## Homo sapiens AASS, Alpha-aminoadipic semialdehyde synthase, mitochondrial (entries 1 to 281 of 562)

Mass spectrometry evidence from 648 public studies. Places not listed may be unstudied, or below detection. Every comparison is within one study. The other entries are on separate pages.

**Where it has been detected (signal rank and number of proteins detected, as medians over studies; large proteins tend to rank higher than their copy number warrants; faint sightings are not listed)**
embryonic stem cells — #130 of 7100 (6 studies, 61 to 570)
iPS cells — #120 of 3400 (5 studies, 91 to 1200)
LGG275 astrocytoma cells — #200 of 5300 (1 study)
H9 embryonic stem cells — #200 of 4600 (1 study)
naive pluripotent stem cells — #240 of 4300 (1 study)
induced pluripotent stem cells — #320 of 7000 (20 studies, middle half 200 to 560)
liver spheroids — #280 of 3700 (2 studies, 130 to 430)
ChiPS4 cells — #290 of 3900 (1 study)
stem cell-derived cerebral organoids — #360 of 5600 (1 study)
iPSC-derived neuronal cells — #450 of 7600 (1 study)
iPSC-derived cardiomyocyte differentiation culture — #350 of 4400 (1 study)
kidney tubulointerstitium — #460 of 6800 (1 study)
retinal pigment epithelium — #530 of 7100 (1 study)
pluripotent stem cells — #470 of 5600 (1 study)
hepatocytes — #380 of 3500 (7 studies, 260 to 690)
iPSC-derived cardiac cells — #630 of 6800 (1 study)
HBLAK cells — #380 of 2400 (1 study)
GSC456 glioblastoma stem cells — #660 of 7000 (1 study)
liver — #570 of 4700 (19 studies, middle half 400 to 700)
RH36 cells — #560 of 4300 (1 study)
kidney cortex — #600 of 4600 (2 studies, 420 to 770)
primary hepatocytes — #630 of 4900 (3 studies, 550 to 640)
Huh7 cells (Homo sapiens with MERS coronavirus) — #750 of 6900 (1 study)
D283 Med cells — #900 of 9600 (1 study)
iPSC-derived neural cells — #860 of 8300 (1 study)
foreskin fibroblasts — #900 of 9000 (1 study)
1411H cells — #440 of 2100 (1 study)
HepaRG cells — #450 of 2200 (3 studies, 160 to 580)
hepatocyte spheroids — #570 of 3200 (3 studies, 470 to 940)
differentiated neural progenitor cells — #800 of 5900 (1 study)
Huh7 cells (Homo sapiens with SARS coronavirus) — #840 of 6500 (1 study)
NALM-6 cells — #940 of 8100 (1 study)
kidney tubules — #740 of 5000 (1 study)
induced hepatocytes — #840 of 5900 (1 study)
left ventricle — #820 of 5000 (5 studies, 600 to 1600)
valve interstitial cells — #1000 of 7600 (1 study)
RS4;11 cells — #910 of 5800 (1 study)
embryoid bodies — #1000 of 7200 (1 study)
right ventricle myocardium — #640 of 2600 (1 study)
glioblastoma primary cells — #730 of 3200 (1 study)
temporal artery — #850 of 4200 (1 study)
differentiated neurons — #750 of 3200 (1 study)
right atrium — #960 of 5200 (2 studies, 580 to 1300)
MEL202 R625G-DEG cells — #1200 of 7900 (1 study)
N/TERT-1 keratinocytes — #1100 of 6900 (1 study)
neural stem cells — #1300 of 8400 (2 studies, 1200 to 1400)
Huh7 cells (Homo sapiens with Severe acute respiratory syndrome coronavirus 2) — #1200 of 7600 (1 study)
skin tumor — #1100 of 6500 (1 study)
SF188 cells — #750 of 2800 (1 study)
synovial membrane — #1200 of 7000 (1 study)
iPSC-derived cardiomyocytes — #990 of 4600 (8 studies, middle half 810 to 1100)
pericytes — #1200 of 6500 (1 study)
left ventricle myocardium — #770 of 2700 (2 studies, 480 to 1100)
kidney — #890 of 3600 (6 studies, 710 to 1700)
Ewing sarcoma xenograft tumors (Homo sapiens with Mus musculus) — #1100 of 5600 (1 study)
2102Ep cells — #870 of 3200 (1 study)
Ewing sarcoma cells — #1400 of 7300 (1 study)
SaOS-2 cells — #1300 of 7000 (1 study)
interventricular septum — #1200 of 5400 (1 study)
neural progenitor cells — #1400 of 7300 (3 studies, 1300 to 2200)
induced neurons — #1300 of 5900 (5 studies, 750 to 2000)
cardiac organoids — #1200 of 5200 (2 studies, 1100 to 1300)
choroid plexus organoids — #1300 of 6300 (1 study)
heart — #990 of 3500 (4 studies, 840 to 2300)
GAMG cells — #1400 of 6600 (1 study)
stem cell-derived cardiomyocyte aggregates — #1100 of 4000 (1 study)
neural stem cell spheroids — #880 of 2600 (1 study)
patient-derived glioblastoma cells — #1100 of 4100 (1 study)
brown adipocytes — #960 of 3100 (1 study)
metastatic pancreatic ductal adenocarcinoma tumor — #1500 of 7000 (1 study)
LX-2 cells — #1500 of 7300 (2 studies, 1400 to 1600)
pericytes (Homo sapiens with Severe acute respiratory syndrome coronavirus 2) — #1400 of 6500 (1 study)
brainstem organoids — #980 of 3000 (1 study)
KMS-34 cells — #1200 of 4700 (1 study)
RKO cells — #1400 of 5900 (7 studies, 400 to 2500)
pericytes (Homo sapiens with Human immunodeficiency virus 1 with Severe acute respiratory syndrome coronavirus 2) — #1500 of 6500 (1 study)
pancreatic duct-like organoids — #1300 of 5200 (2 studies, 920 to 1700)
iPSC-derived neurons — #1500 of 6800 (6 studies, 180 to 2500)
A673 cells — #1400 of 5900 (2 studies, 1000 to 1800)
1BR3-hTERT cells — #1600 of 7400 (1 study)
293T cells — #1600 of 7600 (1 study)
HAP1 cells — #1600 of 7000 (12 studies, middle half 1300 to 1800)
hepatic progenitor cells — #1100 of 3400 (1 study)
451Lu cells — #1200 of 4000 (1 study)
iPSC-derived retinal pigment epithelium — #1700 of 7600 (1 study)
iPSC-derived astrocytes (Homo sapiens with JC polyomavirus) — #1700 of 7600 (1 study)
heart left ventricle — #1100 of 3100 (5 studies, 300 to 1600)
cultured adipocytes — #1500 of 6000 (1 study)
SK-MEL-28 cells — #1600 of 7000 (2 studies, 1400 to 1900)
high-grade glioma — #1100 of 3500 (2 studies, 970 to 1300)
293T cells (Homo sapiens with Severe acute respiratory syndrome coronavirus 2) — #1700 of 7600 (1 study)
neuroepithelial stem cells — #1100 of 3200 (1 study)
left atrium — #1400 of 5300 (1 study)
MNT-1 cells — #1500 of 5800 (2 studies, 1100 to 1900)
iPSC-derived podocytes — #1200 of 3400 (1 study)
proximal tubular epithelial cells — #1600 of 6400 (1 study)
adipocytes — #1200 of 3700 (2 studies, 350 to 2100)
astrocytes — #1500 of 5600 (1 study)
cultured breast cell line — #1700 of 6900 (1 study)
Ishikawa cells — #1700 of 6800 (1 study)
NCI-H929 cells — #1900 of 8500 (1 study)
DAOY cells — #1600 of 5900 (2 studies, 820 to 2400)
meninges — #1000 of 2400 (1 study)
astrocytes (Homo sapiens with Human immunodeficiency virus 1 with Severe acute respiratory syndrome coronavirus 2) — #1600 of 5600 (1 study)
myocardium — #1100 of 2800 (1 study)
glioblastoma stem cells — #1000 of 2500 (1 study)
HD-MB03 cells — #1400 of 4300 (2 studies, 1200 to 1500)
SK-MEL-2 cells — #1700 of 6600 (1 study)
small airway — #1100 of 2600 (1 study)
astrocytes (Homo sapiens with Severe acute respiratory syndrome coronavirus 2) — #1600 of 5600 (1 study)
glioblastoma cells — #1700 of 6400 (5 studies, 580 to 4700)
melanoma — #1900 of 7400 (2 studies, 1700 to 2000)
mammary epithelial and breast cancer cell lines — #1400 of 4300 (1 study)
KBM-7 cells — #1900 of 7500 (1 study)
T24 cells — #1700 of 5700 (3 studies, 1500 to 3400)
Caco-2 cells (Homo sapiens with Severe acute respiratory syndrome coronavirus 2) — #1600 of 5200 (3 studies, 1300 to 3200)
lentoid bodies — #2100 of 8700 (1 study)
H226 cells — #1300 of 3100 (1 study)
MRC-5 cells (Homo sapiens with Simian adenovirus Y25 with Severe acute respiratory syndrome coronavirus 2) — #1800 of 5900 (1 study)
LS180 cells — #2400 of 11000 (1 study)
bone marrow plasma cells — #1600 of 4900 (2 studies, 1300 to 1900)
hepatocyte-like cells — #1300 of 3300 (1 study)
MRC-5 cells — #1800 of 5900 (1 study)
kidney tubular epithelial cells — #2200 of 9200 (1 study)
bone marrow mesenchymal stem cells — #1800 of 5500 (2 studies, 1500 to 2000)
giant cell tumor of bone cells — #2000 of 7000 (1 study)
iPSC-derived cardioids — #1600 of 4600 (1 study)
iPSC-derived midbrain progenitor cells — #1900 of 6700 (1 study)
RPE1 cells — #1600 of 4600 (3 studies, 1300 to 2300)
testis — #1800 of 5700 (1 study)
DKFZ-BT66 cells — #1800 of 5700 (1 study)
diffuse intrinsic pontine glioma cells — #1400 of 3300 (1 study)
HEK293 cells — #2000 of 6800 (36 studies, middle half 1400 to 3000)
cerebral organoids — #1900 of 6100 (7 studies, 57 to 3200)
RD cells — #2100 of 7700 (2 studies, 1200 to 3100)
craniopharyngioma — #1500 of 3600 (1 study)
Flp-In T-REx 293 cells — #2200 of 8300 (1 study)
pluripotent stem cell-derived neurons — #1600 of 4100 (1 study)
glioma stem cells — #2100 of 7000 (3 studies, 1500 to 3300)
tumor pericytes — #1800 of 5600 (1 study)
K029A cells — #2000 of 6600 (1 study)
HEK293 Flp-In cells — #2300 of 8400 (1 study)
synovial fibroblasts — #1900 of 6000 (1 study)
occipital artery — #1600 of 4200 (1 study)
glioblastoma tumor — #1400 of 3100 (1 study)
granulosa cells — #1800 of 5200 (2 studies, 1200 to 2500)
mesangial cells — #2100 of 6800 (1 study)
SEM cells — #2300 of 8100 (1 study)
olfactory bulb — #1500 of 3300 (1 study)
iPSC-derived dopaminergic neurons — #2400 of 8800 (1 study)
HepG2 cells — #2000 of 6200 (19 studies, middle half 1200 to 2200)
iPSC-derived astrocytes — #2200 of 6800 (4 studies, 610 to 2700)
midbrain organoids — #2100 of 6300 (1 study)
WM239A cells — #2200 of 7200 (1 study)
1321N1 cells — #2800 of 11000 (1 study)
ARPE-19 cells — #2400 of 8300 (1 study)
adrenal medulla — #1300 of 2400 (1 study)
luminal progenitor cells — #2100 of 5800 (1 study)
H4 cells — #1900 of 5100 (1 study)
hCMEC/D3 cells — #2000 of 5500 (2 studies, 600 to 3400)
bladder cancer cell lines — #1900 of 4900 (1 study)
fibroblasts (Homo sapiens with Human betaherpesvirus 5) — #2300 of 6900 (1 study)
iPSC-derived myoblasts — #2100 of 5700 (1 study)
sperm — #1800 of 4500 (6 studies, 1000 to 2500)
cortical organoids — #1900 of 4900 (4 studies, 1300 to 2500)
SNU-387 cells — #2200 of 6300 (2 studies, 1100 to 3300)
fibroblasts — #2300 of 7000 (4 studies, 1500 to 4700)
HFFF-TERT fibroblasts (Homo sapiens with Human betaherpesvirus 5) — #2300 of 7000 (2 studies, 2000 to 2700)
JJN-3 cells — #2600 of 8400 (1 study)
LNCaP cells — #2200 of 6300 (5 studies, 700 to 5600)
PSN1 cells — #2700 of 8900 (1 study)
nasal epithelium ALI culture (Homo sapiens with Severe acute respiratory syndrome coronavirus 2) — #1800 of 4300 (1 study)
ovarian clear cell carcinoma cells — #2200 of 6100 (1 study)
nasal mucosa — #1800 of 4000 (1 study)
renal proximal tubular epithelial cells — #2500 of 7500 (1 study)
renal proximal tubular epithelial cells (Homo sapiens with BK polyomavirus) — #2500 of 7500 (1 study)
osteoblasts — #2400 of 7100 (1 study)
CD34+ hematopoietic stem/progenitor cells — #2400 of 7000 (1 study)
KGN cells — #1800 of 4100 (1 study)
iPSC-derived midbrain dopaminergic neurons — #2400 of 6800 (2 studies, 1600 to 3200)
ventricular zone — #1500 of 2600 (1 study)
nasal epithelium ALI culture — #1900 of 4300 (1 study)
Flp-In 293 cells — #2600 of 7700 (1 study)
MDA-MB-231 cells — #2200 of 5800 (20 studies, middle half 1500 to 2600)
U251 cells — #2400 of 6600 (2 studies, 1700 to 3200)
Huh7 cells — #2600 of 7900 (6 studies, 940 to 3700)
MEG-01 cells — #2500 of 7300 (2 studies, 2400 to 2700)
telencephalic organoids — #2300 of 5900 (1 study)
double-positive cells — #2300 of 5800 (1 study)
mesenchymal stem cells — #2500 of 6900 (2 studies, 750 to 4300)
white matter — #2500 of 6900 (1 study)
osteosarcoma cells — #2600 of 7100 (1 study)
brain — #2300 of 5700 (2 studies, 1800 to 2800)
SGBS preadipocytes — #1600 of 2600 (1 study)
DKFZ-BT40 cells — #2300 of 5600 (1 study)
cardiac microtissues — #1600 of 2800 (1 study)
SK-MEL-239 cells — #2100 of 4700 (1 study)
HLE-B3 cells — #2100 of 4600 (1 study)
liver endothelial cells — #2900 of 8400 (1 study)
tumor — #2500 of 6200 (1 study)
lung endothelial cells — #2900 of 8500 (1 study)
T-REx-293 cells — #2600 of 7100 (2 studies, 2100 to 3200)
hESC-derived organoids — #2700 of 7200 (1 study)
lung tumor — #2600 of 6600 (3 studies, 1300 to 4600)
exocrine pancreas — #2400 of 5800 (2 studies, 2000 to 2800)
92-1 cells — #1700 of 2900 (1 study)
umbilical vein endothelial cells — #2400 of 5900 (3 studies, 1600 to 3300)
OV231 cells — #2700 of 7200 (1 study)
A375 cells — #2500 of 6000 (12 studies, middle half 2300 to 3400)
lung — #2500 of 5800 (5 studies, 1600 to 3600)
germinal vesicle oocytes — #2500 of 6000 (1 study)
dermal microvascular endothelial cells — #2700 of 6700 (2 studies, 2200 to 3100)
kidney endothelial cells — #3000 of 8500 (1 study)
right atrial appendage — #2100 of 3900 (1 study)
HEK293T cells — #2500 of 5700 (34 studies, middle half 2000 to 2900)
BxPC-3 cells — #1900 of 3400 (2 studies)
brain endothelial cells — #3000 of 8500 (1 study)
skin — #2400 of 5100 (2 studies, 1800 to 2900)
aortic endothelial cells — #3100 of 8600 (1 study)
SU-DIPGXIII cells — #1700 of 2600 (1 study)
esophagus — #2600 of 6000 (1 study)
pancreatic stellate cells — #2200 of 4200 (1 study)
placenta barrier model — #2800 of 7000 (1 study)
prefrontal cortex — #3100 of 8500 (1 study)
Caco-2 cells — #2400 of 5200 (3 studies, 1200 to 3200)
KM12 cells — #2200 of 4300 (1 study)
KYSE-270 cells — #3100 of 8300 (1 study)
SW480 cells — #2900 of 7400 (6 studies, 2200 to 4900)
brain organoids (Homo sapiens with Oropouche virus) — #2500 of 5200 (1 study)
neurons — #2600 of 5800 (1 study)
urothelial cells — #3000 of 7500 (1 study)
urothelial cells (Homo sapiens with BK polyomavirus) — #3000 of 7500 (1 study)
thoracic aorta — #2900 of 6800 (1 study)
Calu-3 cells (Homo sapiens with Severe acute respiratory syndrome coronavirus 2) — #3000 of 7400 (3 studies, 2800 to 4400)
iPSC-derived endothelial cells — #2900 of 6700 (1 study)
MCF10A cells — #2900 of 6800 (4 studies, 1300 to 4200)
NCI-H292 cells — #2700 of 6000 (1 study)
fibroblasts (Homo sapiens with human cytomegalovirus) — #2900 of 6600 (1 study)
cultured cancer cells — #3200 of 8300 (1 study)
cholangiocytes — #3000 of 7500 (1 study)
myotubes — #2400 of 4800 (1 study)
hTERT RPE-1 cells — #3100 of 7800 (2 studies, 1500 to 4700)
skin fibroblasts — #3000 of 7300 (2 studies, 2800 to 3200)
endothelial colony forming cells — #3200 of 8300 (1 study)
endothelial cells — #2400 of 4300 (1 study)
SH-SY5Y cells — #3500 of 9400 (3 studies, 3100 to 3800)
iris — #1900 of 2800 (1 study)
HUVEC — #3200 of 7500 (4 studies, 2400 to 3500)
HEL92.1.7 cells — #2800 of 5800 (1 study)
olfactory mucosa — #2100 of 3300 (1 study)
LUHMES cells — #2500 of 4700 (2 studies, 1800 to 3300)
2-cell embryo — #2900 of 6100 (1 study)
blood outgrowth endothelial cells — #3400 of 8300 (1 study)
HFFF2 cells — #3000 of 6700 (1 study)
medulloblastoma — #3300 of 7700 (2 studies, 2400 to 4200)
OMM2.5 cells — #2200 of 3400 (1 study)
OV81.2 cells — #3200 of 7200 (1 study)
hepatic stellate cells — #3000 of 6400 (1 study)
DLD-1 cells — #3600 of 8900 (3 studies, 3400 to 4300)
HUVEC-CS cells — #3000 of 5900 (1 study)
OVCAR-3 cells — #3600 of 8700 (2 studies, 3000 to 4200)
cardiac endothelial cells — #3600 of 8400 (1 study)
MM.1S cells — #3200 of 6900 (4 studies, 2200 to 4000)
bone marrow mesenchymal stromal cells — #2800 of 4800 (2 studies, 2700 to 2800)
Calu-3 cells — #3400 of 7400 (2 studies, 2500 to 4400)
pancreatic cancer cells — #2900 of 5100 (2 studies, 1600 to 4100)
frontal cortex — #3000 of 5500 (2 studies, 2700 to 3200)
HFFF2 cells (Homo sapiens with Human betaherpesvirus 5) — #3300 of 6800 (1 study)
articular chondrocytes — #3400 of 7200 (1 study)
H1299 cells — #3500 of 7500 (2 studies, 3500 to 3600)
NCI-H660 cells — #4000 of 9500 (1 study)
HBEC3-KT cells — #2800 of 4600 (1 study)
HEK293T cells (Homo sapiens with Severe acute respiratory syndrome coronavirus 2) — #3000 of 5200 (1 study)
SU.86.86 cells — #3800 of 7900 (1 study)
N/TERT keratinocytes — #2900 of 4700 (1 study)
head and neck squamous cell carcinoma tumor — #4100 of 9200 (1 study)
breast — #3700 of 7300 (1 study)
NB1 cells — #3900 of 8300 (2 studies, 2700 to 5200)
aortic smooth muscle cells — #3100 of 5300 (1 study)
MCF7 cells — #4000 of 8300 (2 studies, 3300 to 4600)
organotypic epidermis — #3600 of 6700 (1 study)